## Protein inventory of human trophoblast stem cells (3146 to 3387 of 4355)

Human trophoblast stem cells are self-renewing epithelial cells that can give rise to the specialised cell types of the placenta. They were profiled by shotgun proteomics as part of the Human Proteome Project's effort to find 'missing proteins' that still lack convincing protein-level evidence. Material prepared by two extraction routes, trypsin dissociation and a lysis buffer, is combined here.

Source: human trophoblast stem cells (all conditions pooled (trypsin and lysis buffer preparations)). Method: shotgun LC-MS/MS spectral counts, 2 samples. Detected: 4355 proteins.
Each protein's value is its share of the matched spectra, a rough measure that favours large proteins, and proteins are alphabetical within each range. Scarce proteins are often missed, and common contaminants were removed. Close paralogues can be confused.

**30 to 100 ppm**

| gene | accession |
| --- | --- |
| AAAS | Q9NRG9 |
| AATF | Q9NY61 |
| ACOX3 | O15254 |
| ADA | P00813 |
| ADGRL2 | O95490 |
| AKAP9 | Q99996 |
| ANKRD28 | O15084 |
| ANKZF1 | Q9H8Y5 |
| AP1S1 | P61966 |
| ARHGAP27 | Q6ZUM4 |
| ARHGEF12 | Q9NZN5 |
| ARIH2 | O95376 |
| ASAP2 | O43150 |
| ATP6AP2 | O75787 |
| BABAM2 | Q9NXR7 |
| BCL10 | O95999 |
| BCL2L1 | Q07817 |
| BIN1 | O00499 |
| BUD31 | P41223 |
| C17orf75 | Q9HAS0 |
| CARM1 | Q86X55 |
| CASP8 | Q14790 |
| CCDC50 | Q8IVM0 |
| CCNK | O75909 |
| CCZ1B | P86790 |
| CD9 | P21926 |
| CDC26 | Q8NHZ8 |
| CDC40 | O60508 |
| CELF1 | Q92879 |
| CHCHD4 | Q8N4Q1 |
| CHD1L | Q86WJ1 |
| CIT | O14578 |
| CKS2 | P33552 |
| CLCC1 | Q96S66 |
| CNOT7 | Q9UIV1 |
| COIL | P38432 |
| COL4A1/COL4A5 | P02462 |
| COL5A1 | P20908 |
| COMMD2 | Q86X83 |
| COMMD8 | Q9NX08 |
| COPS6 | Q7L5N1 |
| COQ5 | Q5HYK3 |
| CORO1A | P31146 |
| COX7A2 | P14406 |
| COX7C | P15954 |
| CPEB4 | Q17RY0 |
| CWC15 | Q9P013 |
| DCTN6 | O00399 |
| DCUN1D5 | Q9BTE7 |
| DCXR | Q7Z4W1 |
| DDX56 | Q9NY93 |
| DGAT1 | O75907 |
| DHRS7B | Q6IAN0 |
| DHX32 | Q7L7V1 |
| DNMT3B | Q9UBC3 |
| DOCK5 | Q9H7D0 |
| DUS2 | Q9NX74 |
| EBNA1BP2 | Q99848 |
| EDF1 | O60869 |
| ELP2 | Q6IA86 |
| EMC4 | Q5J8M3 |
| EMG1 | Q92979 |
| ENG | P17813 |
| ERLIN1 | O75477 |
| EVI5 | O60447 |
| EXOC6 | Q8TAG9 |
| EXOSC6 | Q5RKV6 |
| FAM107B | Q9H098 |
| FBXO22 | Q8NEZ5 |
| FBXO7 | Q9Y3I1 |
| FDX1 | P10109 |
| FEZ2 | Q9UHY8 |
| FHIP2A | Q5W0V3 |
| FILIP1L | Q4L180 |
| FLVCR1 | Q9Y5Y0 |
| FLVCR2 | Q9UPI3 |
| FNDC3A | Q9Y2H6 |
| FTL | P02792 |
| FUCA2 | Q9BTY2 |
| GABPA | Q06546 |
| GAMT | Q14353 |
| GATC | O43716 |
| GATD3 | P0DPI2 |
| GIT2 | Q14161 |
| GLIPR2 | Q9H4G4 |
| GNAI1 | P63096 |
| GPC1 | P35052 |
| GTF3C3 | Q9Y5Q9 |
| HAUS5 | O94927 |
| HEATR6 | Q6AI08 |
| HIF1AN | Q9NWT6 |
| HINT2 | Q9BX68 |
| HSD17B11 | Q8NBQ5 |
| IMPA1 | P29218 |
| IST1 | P53990 |
| ITPR2 | Q14571 |
| JSRP1 | Q96MG2 |
| KANK1 | Q14678 |
| KCTD5 | Q9NXV2 |
| KDSR | Q06136 |
| LACTB2 | Q53H82 |
| LAMTOR3 | Q9UHA4 |
| LANCL1 | O43813 |
| LARP7 | Q4G0J3 |
| LEMD3 | Q9Y2U8 |
| LEO1 | Q8WVC0 |
| LIPG | Q9Y5X9 |
| LMO7 | Q8WWI1 |
| LNPK | Q9C0E8 |
| LPCAT1 | Q8NF37 |
| LRRC57 | Q8N9N7 |
| LSM1 | O15116 |
| LSM14A | Q8ND56 |
| MAGT1 | Q9H0U3 |
| MAN1A2 | O60476 |
| MAP1LC3B2 | A6NCE7 |
| MARCHF5 | Q9NX47 |
| MBNL3 | Q9NUK0 |
| MCAT | Q8IVS2 |
| MDM2 | Q00987 |
| MED15 | Q96RN5 |
| METTL13 | Q8N6R0 |
| MGA | Q8IWI9 |
| MGAT1 | P26572 |
| MINK1 | Q8N4C8 |
| MLLT1 | Q03111 |
| MRPL16 | Q9NX20 |
| MRPL47 | Q9HD33 |
| MRPS14 | O60783 |
| MRPS26 | Q9BYN8 |
| MRPS28 | Q9Y2Q9 |
| MTA3 | Q9BTC8 |
| MTR | Q99707 |
| MYADM | Q96S97 |
| MYCBP2 | O75592 |
| MYO5A | Q9Y4I1 |
| NACC1 | Q96RE7 |
| NADK2 | Q4G0N4 |
| NCOA3 | Q9Y6Q9 |
| NDC1 | Q9BTX1 |
| NDUFA3 | O95167 |
| NDUFAF1 | Q9Y375 |
| NDUFAF3 | Q9BU61 |
| NDUFB3 | O43676 |
| NEDD8 | Q15843 |
| NEK7 | Q8TDX7 |
| NELFCD | Q8IXH7 |
| NF1 | P21359 |
| NIBAN1 | Q9BZQ8 |
| NNMT | P40261 |
| NOC3L | Q8WTT2 |
| NUB1 | Q9Y5A7 |
| NUCKS1 | Q9H1E3 |
| NUDCD2 | Q8WVJ2 |
| ODR4 | Q5SWX8 |
| ORC3 | Q9UBD5 |
| OTUD4 | Q01804 |
| OVCA2 | Q8WZ82 |
| PAGE4 | O60829 |
| PCYT2 | Q99447 |
| PIR | O00625 |
| PLAU | P00749 |
| PLBD1 | Q6P4A8 |
| PLXNA2 | O75051 |
| POLD2 | P49005 |
| PPIP5K2 | O43314 |
| PPP3R1 | P63098 |
| PRAF2 | O60831 |
| PRIM2 | P49643 |
| PRKCI | P41743 |
| PRRC2A | P48634 |
| PSMG1 | O95456 |
| PTGES | O14684 |
| PTMS | P20962 |
| PTRH2 | Q9Y3E5 |
| QRSL1 | Q9H0R6 |
| RAB15 | P59190 |
| RAB4A | P20338 |
| RABGEF1 | Q9UJ41 |
| RAC2 | P15153 |
| RAPH1 | Q70E73 |
| RBBP9 | O75884 |
| RBMS1 | P29558 |
| RDH14 | Q9HBH5 |
| RFC1 | P35251 |
| RIPK1 | Q13546 |
| RPE | Q96AT9 |
| RPTOR | Q8N122 |
| RPUSD2 | Q8IZ73 |
| RRAGC | Q9HB90 |
| RTF2 | Q9BY42 |
| RUFY3 | Q7L099 |
| RWDD1 | Q9H446 |
| SDC1 | P18827 |
| SDF2 | Q99470 |
| SEH1L | Q96EE3 |
| SELENOS | Q9BQE4 |
| SENP3 | Q9H4L4 |
| SF3B4 | Q15427 |
| SLC38A9 | Q8NBW4 |
| SLC4A2 | P04920 |
| SLC5A6 | Q9Y289 |
| SMAD4 | Q13485 |
| SMARCB1 | Q12824 |
| SMG7 | Q92540 |
| SMG8 | Q8ND04 |
| SMN1 | Q16637 |
| SMYD5 | Q6GMV2 |
| SNAPIN | O95295 |
| SNRPE | P62304 |
| SPPL2A | Q8TCT8 |
| SSR3 | Q9UNL2 |
| ST3GAL1 | Q11201 |
| STAM2 | O75886 |
| STAU2 | Q9NUL3 |
| STX3 | Q13277 |
| STX6 | O43752 |
| SUMO1 | P63165 |
| SUOX | P51687 |
| TACO1 | Q9BSH4 |
| TATDN1 | Q6P1N9 |
| TBC1D10A | Q9BXI6 |
| TKFC | Q3LXA3 |
| TRAM1 | Q15629 |
| TRAPPC6B | Q86SZ2 |
| TRIM5 | Q9C035 |
| TTC7B | Q86TV6 |
| TXNL4A | P83876 |
| UBE2E2 | Q96LR5 |
| UBE3C | Q15386 |
| UBL5 | Q9BZL1 |
| UPF2 | Q9HAU5 |
| UQCRQ | O14949 |
| UXS1 | Q8NBZ7 |
| VGLL1 | Q99990 |
| VPS13A | Q96RL7 |
| VPS37B | Q9H9H4 |
| VPS50 | Q96JG6 |
| WDR26 | Q9H7D7 |
| WDR82 | Q6UXN9 |
| YIF1B | Q5BJH7 |
| YTHDC2 | Q9H6S0 |